**NID2 Nidogen 2, Sus scrofa [A0A287AKJ2]**

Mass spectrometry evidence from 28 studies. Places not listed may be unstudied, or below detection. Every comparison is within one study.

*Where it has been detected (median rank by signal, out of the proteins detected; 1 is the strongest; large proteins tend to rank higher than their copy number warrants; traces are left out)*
* glomerulus: rank 35 of 1400 (1 study)
* endometrium: rank 120 of 5100 (1 study)
* breast: rank 100 of 2200 (1 study)
* longissimus dorsi muscle: rank 180 of 5100 (1 study)
* artery: rank 130 of 2100 (1 study)
* articular cartilage: rank 84 of 520 (1 study)
* lung lower lobe: rank 230 of 3200 (1 study)
* heart: rank 180 of 1400 (1 study)
* lung upper lobe: rank 260 of 2900 (1 study)
* small intestine submucosa: rank 180 of 1300 (1 study)
* lung: rank 360 of 4600 (1 study)
* heart left ventricle: rank 290 of 2400 (2 studies, 240 to 330)
* kidney: rank 380 of 3300 (1 study)
* left ventricle: rank 520 of 5000 (1 study)
* cerebrospinal fluid: rank 230 of 740 (1 study)
* lung: rank 550 of 4200 (2 studies, 180 to 930)
* fermented sausage (Sus scrofa with Lactococcus lactis): rank 380 of 1900 (1 study)
* heart: rank 490 of 2400 (1 study)
* right ventricle: rank 720 of 5000 (1 study)
* left atrium: rank 820 of 5200 (1 study)
* right atrium: rank 840 of 5200 (1 study)
* vocal fold: rank 470 of 1600 (1 study)
* skeletal muscle: rank 810 of 3000 (1 study)
* pancreas: rank 1300 of 6500 (2 studies, 740 to 1900)
* anterior pituitary cells: rank 2000 of 6400 (1 study)
* liver: rank 1900 of 5600 (1 study)
* caudate nucleus: rank 2800 of 5100 (1 study)
* granulosa cells: rank 2900 of 4300 (1 study)

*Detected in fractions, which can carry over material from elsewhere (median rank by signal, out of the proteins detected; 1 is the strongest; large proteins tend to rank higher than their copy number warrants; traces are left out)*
* artery, decellularized extracellular matrix: rank 100 of 2400 (1 study)
* breast, decellularized extracellular matrix: rank 74 of 1300 (1 study)
* heart, extracellular matrix: rank 51 of 530 (1 study)
* small intestine, decellularized extracellular matrix: rank 110 of 730 (1 study)
* stomach, decellularized extracellular matrix: rank 180 of 660 (1 study)
* stomach, extracellular matrix: rank 170 of 560 (1 study)
* kidney, cytosol: rank 310 of 1600 (1 study)

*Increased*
* 360 days vs 60 days of age, in backfat of Ningxiang barrow pigs: 1.7-fold (n=3)

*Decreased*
* 6 months vs 0 months old, large-body Lijiang pigs, in longissimus dorsi muscle of large-body Lijiang pigs: 3.3-fold (n=3)
* 6 months vs 0 months old, small-body Lijiang pigs, in longissimus dorsi muscle of small-body Lijiang pigs: 2.3-fold (n=3)